**Homo sapiens EMILIN2 (EMILIN-2)**

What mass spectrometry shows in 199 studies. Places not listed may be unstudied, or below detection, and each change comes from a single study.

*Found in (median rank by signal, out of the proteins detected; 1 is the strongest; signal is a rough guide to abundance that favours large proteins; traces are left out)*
• decidua	rank 83 of 1900 (1 study)
• synovial membrane	rank 410 of 7000 (1 study)
• amnion	rank 260 of 2100 (1 study)
• dental pulp	rank 190 of 870 (1 study)
• femoral artery	rank 410 of 3600 (1 study)
• iris	rank 380 of 2800 (1 study)
• cardiac organoids	rank 600 of 5200 (2 studies, 490 to 710)
• iPSC-derived cardioids	rank 580 of 4600 (1 study)
• pleura	rank 730 of 5500 (1 study)
• myospheres	rank 500 of 2500 (1 study)
• metastatic pancreatic ductal adenocarcinoma tumor	rank 1000 of 7000 (1 study)
• iPSC-derived cardiac cells	rank 1100 of 6800 (1 study)
• craniopharyngioma	rank 1100 of 5300 (1 study)
• brown adipocytes	rank 840 of 3100 (1 study)
• right atrial appendage	rank 990 of 3900 (1 study)
• drain fluid	rank 560 of 1300 (1 study)
• iPSC-derived cardiomyocytes	rank 1200 of 6000 (5 studies, 710 to 3100)
• interventricular septum	rank 1200 of 5400 (1 study)
• amniotic fluid	rank 740 of 1700 (2 studies, 690 to 790)
• dermis	rank 760 of 1800 (2 studies, 350 to 1200)
• valve interstitial cells	rank 1600 of 7600 (1 study)
• placental villi (Homo sapiens with Zika virus)	rank 1000 of 3200 (1 study)
• foreskin fibroblasts	rank 1600 of 7200 (1 study)
• aortic valve	rank 1200 of 3800 (1 study)
• placental villi	rank 1100 of 3200 (1 study)
• sonicate fluid	rank 1000 of 2700 (1 study)
• nasal mucosa	rank 1400 of 4000 (1 study)
• heart left ventricle	rank 1600 of 5500 (3 studies, 1300 to 2200)
• heart	rank 1400 of 4200 (3 studies, 290 to 2100)
• meninges	rank 1200 of 3100 (1 study)
• left ventricle	rank 1600 of 5300 (4 studies, 1200 to 2400)
• cardiac microtissue	rank 1300 of 3300 (1 study)
• Ewing sarcoma cells	rank 2000 of 7300 (1 study)
• temporal artery	rank 1500 of 4200 (1 study)
• liver metastasis	rank 2000 of 7000 (1 study)
• MO3.13 cells	rank 970 of 1700 (1 study)
• pancreatic tumor stroma	rank 1000 of 1900 (1 study)
• melanoma	rank 1900 of 6100 (2 studies, 1400 to 2400)
• pancreatic neuroendocrine neoplasm	rank 2100 of 7000 (1 study)
• Burkitt lymphoma tumor	rank 1800 of 4900 (1 study)
• pancreatic tumor	rank 2300 of 8200 (2 studies, 1500 to 3100)
• visceral adipose tissue	rank 1200 of 2300 (1 study)
• olfactory mucosa	rank 1500 of 3300 (1 study)
• carotid atherosclerotic plaque	rank 1800 of 4400 (1 study)
• skin	rank 1700 of 4200 (6 studies, 200 to 3000)
• coronary artery smooth muscle cells	rank 1600 of 3600 (2 studies, 1000 to 2200)
• trigeminal ganglion	rank 1300 of 2300 (1 study)
• choroid plexus organoids	rank 2200 of 6300 (1 study)
• occipital artery	rank 1800 of 4200 (1 study)
• exocrine pancreas parenchyma	rank 1400 of 2500 (1 study)
• soleus muscle	rank 2200 of 5800 (1 study)
• colon	rank 2200 of 5800 (2 studies, 2000 to 2300)
• pelvis bone marrow	rank 2100 of 5500 (1 study)
• medulla oblongata	rank 1600 of 2900 (1 study)
• carotid artery	rank 1400 of 2200 (1 study)
• tumor	rank 2400 of 6200 (1 study)
• thoracic aorta	rank 2500 of 6800 (1 study)
• thyroid gland	rank 2000 of 4100 (2 studies, 1600 to 2400)
• THP-1 macrophages	rank 2500 of 6300 (2 studies, 2000 to 2900)
• myocardium	rank 1700 of 2800 (1 study)
• adipocytes	rank 1800 of 3000 (1 study)
• monocyte-derived macrophages	rank 2400 of 5100 (4 studies, 2200 to 3900)
• GSC456 glioblastoma stem cells	rank 2800 of 7000 (1 study)
• fibroblastic foci	rank 1800 of 2700 (1 study)
• lung tumor	rank 2800 of 6800 (2 studies, 1600 to 4000)
• frontal cortex	rank 2200 of 4100 (1 study)
• lung	rank 3000 of 7300 (4 studies, 2100 to 3300)
• midbrain organoids	rank 2800 of 6300 (1 study)
• lentoid bodies	rank 3300 of 8700 (1 study)
• U937 cells	rank 2500 of 4900 (3 studies, 1400 to 3100)
• breast	rank 2900 of 6600 (2 studies, 1800 to 4000)
• urinary bladder	rank 2400 of 4600 (1 study)
• MM6 cells	rank 2800 of 5900 (1 study)
• fibroblasts	rank 2900 of 6100 (2 studies, 2300 to 3500)
• tonsil	rank 2600 of 5000 (1 study)
• BeWo b30 cells	rank 2400 of 4000 (1 study)
• Mono-Mac-6 cells	rank 3000 of 6000 (1 study)
• hESC-derived organoids	rank 3300 of 7200 (1 study)
• skull	rank 2200 of 3300 (1 study)
• THP-1 cells (Homo sapiens with Semliki Forest virus)	rank 2800 of 4900 (1 study)
• adrenal gland	rank 3400 of 6900 (2 studies, 2400 to 4300)
• colorectal tumor	rank 4000 of 10000 (1 study)
• ML-2 cells	rank 3100 of 5800 (1 study)
• 451Lu cells	rank 2600 of 4000 (1 study)
• colon mucosa	rank 3000 of 4900 (1 study)
• HFFF-TERT fibroblasts (Homo sapiens with Human betaherpesvirus 5)	rank 3800 of 7800 (1 study)
• MM1 cells	rank 3400 of 5900 (1 study)
• pancreatic stroma	rank 3200 of 5300 (1 study)
• hippocampal graft (Homo sapiens with Mus musculus)	rank 3900 of 7600 (1 study)
• SIG-M5 cells	rank 3400 of 5800 (1 study)
• breast tumor	rank 3700 of 6700 (1 study)
• kidney	rank 3600 of 6400 (1 study)
• skin fibroblasts	rank 3200 of 5000 (4 studies, 1900 to 5400)
• HEL92.1.7 cells	rank 3500 of 5800 (1 study)
• THP-1 cells	rank 3600 of 6200 (4 studies, 2500 to 4300)
• OCI-AML2 cells	rank 3700 of 6100 (1 study)
• Caco-2 cells (Homo sapiens with Severe acute respiratory syndrome coronavirus 2)	rank 4100 of 7400 (1 study)
• peripheral blood mononuclear cells	rank 3700 of 5900 (1 study)
• dermal fibroblasts	rank 3600 of 5700 (4 studies, 2500 to 3800)
• CA1 region of hippocampus	rank 3500 of 5300 (1 study)
• placenta barrier model	rank 4100 of 7000 (1 study)
• microglia	rank 4100 of 7200 (1 study)
• Caco-2 cells	rank 4200 of 7400 (1 study)
• embryonic stem cells	rank 4700 of 9000 (1 study)
• HFF-1 cells (Homo sapiens with Human betaherpesvirus 5)	rank 3500 of 5100 (1 study)
• DKFZ-BT66 cells	rank 3700 of 5700 (1 study)
• MV4-11 cells	rank 4500 of 8100 (2 studies, 4300 to 4600)
• kidney tubulointerstitium	rank 4100 of 6800 (1 study)
• THP-1 macrophages (Homo sapiens with Vaccinia virus)	rank 4200 of 7200 (1 study)
• iPSC-derived macrophages	rank 4800 of 9100 (1 study)
• peripheral blood AML blasts	rank 3800 of 5500 (1 study)
• Kasumi-1 cells	rank 4100 of 5900 (1 study)
• liver spheroids	rank 4100 of 5900 (1 study)
• AML cells	rank 4200 of 6000 (1 study)
• TEX cells	rank 4600 of 6800 (1 study)
• embryoid bodies	rank 4800 of 7200 (1 study)
• Calu-3 cells	rank 4900 of 7400 (1 study)
• Calu-3 cells (Homo sapiens with Severe acute respiratory syndrome coronavirus 2)	rank 5000 of 7400 (1 study)
• ovarian tumor	rank 5000 of 7300 (1 study)
• head and neck squamous cell carcinoma tumor	rank 5700 of 9200 (1 study)

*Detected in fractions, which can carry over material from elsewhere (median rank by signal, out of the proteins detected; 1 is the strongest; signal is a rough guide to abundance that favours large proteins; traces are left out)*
• J82 cells, extracellular matrix	rank 16 of 430 (1 study)
• MOLM-14 cells, extracellular vesicles	rank 46 of 2800 (1 study)
• dermal fibroblasts, extracellular matrix	rank 74 of 1400 (1 study)
• IGR37 cells, insoluble secretome fraction	rank 50 of 420 (1 study)
• ASC52telo cells, extracellular vesicles	rank 180 of 3700 (1 study)
• HEK293T cells, extracellular vesicles	rank 160 of 2100 (3 studies, 140 to 940)
• LAPC-4 cells, extracellular vesicles	rank 350 of 5600 (1 study)
• iPSC-derived cardiomyocytes, culture medium	rank 210 of 1500 (1 study)
• placenta, extracellular matrix	rank 190 of 1100 (1 study)
• palmar fascia, decellularized extracellular matrix	rank 120 of 430 (1 study)
• amniotic fluid, extracellular vesicles	rank 360 of 3400 (3 studies, 330 to 990)
• Expi293F cells, extracellular vesicles	rank 350 of 2900 (1 study)
• amniotic fluid, depleted of abundant proteins (Homo sapiens with Human cytomegalovirus)	rank 240 of 960 (1 study)
• T24 cells, extracellular matrix	rank 240 of 880 (1 study)
• ascites, extracellular vesicles	rank 340 of 1600 (2 studies, 190 to 490)
• adipose-derived mesenchymal stromal cells, culture medium	rank 590 of 3700 (2 studies, 240 to 940)
• cerebrospinal fluid, extracellular vesicles	rank 380 of 1300 (1 study)
• AC16 cells, extracellular vesicles	rank 550 of 2000 (1 study)
• T128 cells, cell surface	rank 790 of 2800 (1 study)
• angular gyrus, sarkosyl-insoluble fraction	rank 980 of 4000 (1 study)

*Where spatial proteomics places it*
• endoplasmic reticulum (UniProt gives secreted and extracellular space)	THP-1 cells

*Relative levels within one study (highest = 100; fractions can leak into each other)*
• haematopoietic and lymphoid cancer cell lines 100, central nervous system cancer cell lines 60, stomach cancer cell lines 42, pancreas cancer cell lines 34, down to prostate cancer cell lines 24
• HCC1187 cells 100, HCC1937 cells 13, BT-549 cells 13, HCC70 cells 11, down to MCF7 cells 8
• MDA-MB-157 cells 100, SUM149PT cells 25, HCC1143 cells 23, HCC1419 cells 23, down to MCF7 cells 15
• foreskin fibroblasts 100, embryoid bodies 19, induced pluripotent stem cells 12
• embryoid bodies 100, foreskin fibroblasts 92, embryonic stem cells 35
• embryoid bodies 100, foreskin fibroblasts 47, embryonic stem cells 20
• MM6 cells 100, Mono-Mac-6 cells 91, ML-2 cells 84, U-937 cells 78, down to PLB-985 cells 9
• CCRF-HSB-2 cells 100, NALM-16 cells 81, COG-LL-402h cells 76, Kasumi-2 cells 68, down to KOPN-8 cells 4
• white adipose tissue 100

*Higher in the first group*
• doxycycline-induced EWSR1-FLI1 knockdown vs untreated — human A673 Ewing sarcoma cells with doxycycline-inducible EWSR1-FLI1 shRNA — 2.3× (n=3)
• osteogenic induction for 14 days vs growth medium (day 0), mock control cells — human ASC/TERT1 adipose-derived mesenchymal stem cells carrying an empty vector — quantified only in mock day 14 (n=3)
• adipogenic differentiation (14 days) vs undifferentiated — human bone marrow-derived mesenchymal stromal cells expanded in culture — 3.8× (n=5)
• embryoid body differentiation vs undifferentiated stem cells — embryoid bodies differentiated from human H9 embryonic stem cells vs human H9 embryonic stem cells — 2.8× (n=3)
• embryoid body differentiation vs undifferentiated stem cells — embryoid bodies differentiated from human HS980 embryonic stem cells vs human HS980 embryonic stem cells — 5× (n=3)
• YRDC knockdown vs control knockdown, both in high threonine medium — human GSC456 glioblastoma stem cells — 2.2× (n=4)
• SDHA knockout vs control — human HEK293 cells — quantified only in SDHA KO (n=3)
• hypoxia (1% O2, 1 week) vs normoxia (21% O2) — human HEK293 wild-type cells — quantified only in Hypoxia (n=3)
• doxycycline-induced AFG3L2 E408Q vs uninduced (DMSO) — human HEK cells with inducible His-tagged AFG3L2 — 1.7× (n=5)
• doxycycline-induced SPG7 E409Q vs uninduced (DMSO) — human HEK cells with inducible His-tagged SPG7 — 2.6× (n=5)
• HCMV infection (72 h) vs mock, in wild-type cells — human HFF-1 foreskin fibroblasts — 1.7× (n=4)
• HCMV infection (72 h) vs mock, in ZAP knockout cells — human HFF-1 foreskin fibroblasts — 1.8× (n=4)
• day 60 vs day 5 of maturation, wild type — human iPSC-derived cardiomyocytes — 5.4× (n=3)
• day 60 vs day 5 of maturation, cTnC D65A mutant — human iPSC-derived cardiomyocytes — 17× (n=3)
• day 9 of differentiation vs day 0 iPSCs — human Ff-I01 iPSCs differentiated into hepatocyte-like cells in 2D culture — 2.8× (n=3)
• day 11 of differentiation vs day 0 iPSCs — human Ff-I01 iPSCs differentiated into hepatocyte-like cells in 2D culture — 5.5× (n=3)
• day 13 of differentiation vs day 0 iPSCs — human Ff-I01 iPSCs differentiated into hepatocyte-like cells in 2D culture — 5.8× (n=3)
• day 17 of differentiation vs day 0 iPSCs — human Ff-I01 iPSCs differentiated into hepatocyte-like cells in 2D culture — 6× (n=2)
• day 21 of differentiation vs day 0 iPSCs — human Ff-I01 iPSCs differentiated into hepatocyte-like cells in 2D culture — 3.2× (n=3)
• severe alcohol-related hepatitis vs alcohol-related cirrhosis — RIPA-soluble protein fraction of human liver tissue — 1.7× (n=12)
• doxycycline-induced EWSR1-FLI1 knockdown vs untreated — human RD-ES Ewing sarcoma cells with doxycycline-inducible EWSR1-FLI1 shRNA — 1.7× (n=3)
• 10 µM TBBPA vs DMSO (8 days) — in vitro differentiated human SGBS adipocytes — 2.5× (n=4)
• 10 µM TCBPA vs DMSO (8 days) — in vitro differentiated human SGBS adipocytes — 1.6× (n=4)
• Semliki Forest virus infection vs mock — human THP-1 cells — quantified only in SFV infected (n=4)
• 40 nM bis-HTE-dd-cGAMP for 18 h vs untreated — human THP-1 monocytic cells — 2.1× (n=4)
• CKD stage 5 vs healthy controls — urine of adult people — quantified only in CKD stage 5 (n=6)

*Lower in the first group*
• adrenocortical tumour vs normal adrenal tissue — adrenal gland tissue from children — 2.1× (n=32)
• about 31-33 weeks vs about 20 weeks of gestation — albumin-depleted amniotic fluid from pregnant women — 1.7× (n=7)
• term vs second trimester gestation — extracellular vesicles isolated from human amniotic fluid — 5.1× (n=6)
• triple-negative breast tumor vs matched adjacent non-tumor tissue — surgically resected breast tissue from patients with triple-negative breast cancer — 2.7× (n=9)
• polychromatophilic stage vs late basophilic stage — FACS-sorted erythroid cells from in vitro differentiation of human CD34+ hematopoietic stem and progenitor cells — quantified only in LBaso (n=4)
• TSPAN2 overexpression vs CD63 overexpression — extracellular vesicles from human HEK-293T cells — 1.5× (n=3)
• iPSC 201B7 vs parental dermal fibroblasts — human induced pluripotent stem cells 201B7 vs human dermal fibroblasts HDF1388 in culture — quantified only in Fibroblasts (n=3)
• 100 nM crenolanib vs DMSO control — extracellular vesicles secreted by human MOLM-14 acute myeloid leukemia cells — 2.4× (n=3)
• 10 nM crenolanib plus 50 nM HPI-1 vs DMSO control — extracellular vesicles secreted by human MOLM-14 acute myeloid leukemia cells — 2× (n=3)
• periprosthetic joint infection vs non-infectious arthroplasty failure — sonicate fluid from arthroplasty components removed at revision surgery from people — 4.4× (n=24)
• TNF plus cycloheximide (4 h) vs before treatment — culture supernatant of human THP-1 cells — 2.1× (n=4)
• TNF plus cycloheximide (24 h) vs before treatment — culture supernatant of human THP-1 cells — 4.8× (n=4)
• MVA infection (4 h) vs mock-infected (4 h) — PMA-differentiated human THP-1 macrophages — 1.8× (n=2)
• MVA infection (12 h) vs mock-infected (12 h) — PMA-differentiated human THP-1 macrophages — 2.3× (n=2)
• MVA infection with cytosine arabinoside (12 h) vs mock-infected (12 h) — PMA-differentiated human THP-1 macrophages — 2.3× (n=2)
• TNF plus Smac mimetic plus IDN-6556 (7 h) vs untreated — culture supernatant of human U937 cells — 11× (n=4)
• fibroid vs myometrium — uterine fibroid tissue from women undergoing surgery vs uterine myometrium tissue from women undergoing surgery for uterine fibroids — 1.4× (n=39)

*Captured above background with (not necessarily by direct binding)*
• nanoparticle set A enrichment vs no nanoparticles — human cerebrospinal fluid peptides in the flow-through of mixed-mode anion exchange glycopeptide enrichment — 6× (n=2)
• IL-23alpha co-IP vs empty vector, both UV-irradiated — co-immunoprecipitates from transfected human cells — quantified only in IL-23alpha wt UV (n=3)
• modified AMANZI A RNA pull-down vs sense control RNA pull-down — RNA pull-downs from nuclear extract of human cultured cells — quantified only in AMANZI A modified (n=3)
• unmodified AMANZI A RNA pull-down vs sense control RNA pull-down — RNA pull-downs from nuclear extract of human cultured cells — quantified only in AMANZI A unmodified (n=3)
• guanidine-extracted ECM-enriched fraction vs tissue lysis buffer soluble fraction — engineered vascular tissues (fibrin-based 3D hydrogels) from primary human aortic smooth muscle cells, deglycosylated — 5.4× (n=7)
• biotinylated glycoproteins vs non-biotinylated background, TECPR2 mutant cells — culture medium of human 293T cells — quantified only in MUT secretome (n=4)
• GPER1-APEX2 proximity labelling vs APEX2-NES control — streptavidin pull-downs of biotinylated proteins from human HEK293T cells transiently expressing APEX2 fusion proteins — quantified only in GPER1-APEX2 (n=3)
• GPER1-APEX2 with estradiol vs APEX2-NES control — streptavidin pull-downs of biotinylated proteins from human HEK293T cells transiently expressing APEX2 fusion proteins — quantified only in GPER1-APEX2 + E2 (n=3)
• galectin-9 IP vs isotype IgG IP — anti-galectin-9 immunoprecipitates from human monocyte-derived dendritic cells vs anti-IgG isotype control immunoprecipitates from human monocyte-derived dendritic cells — 2.1× (n=3)

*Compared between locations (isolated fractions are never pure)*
• EV-rich SEC fraction vs bulk protein SEC fraction — Homo sapiens ascites — 41× higher (n=12)
• extracellular vesicles vs neat plasma — Homo sapiens blood plasma — 13× higher (n=2, technical repeats)
• fibroblasts vs iPSCs — Homo sapiens — 7.3× higher (n=3)
• foreskin fibroblasts vs H9 embryonic stem cells — Homo sapiens — 2.5× higher (n=3)
• foreskin fibroblasts vs HS980 embryonic stem cells — Homo sapiens — 2.4× higher (n=3)
• stroma vs tumor epithelium — Homo sapiens — 4.5× higher (n=15)
• subacromial bursa vs supraspinatus tendon — Homo sapiens — 1.9× higher (n=7)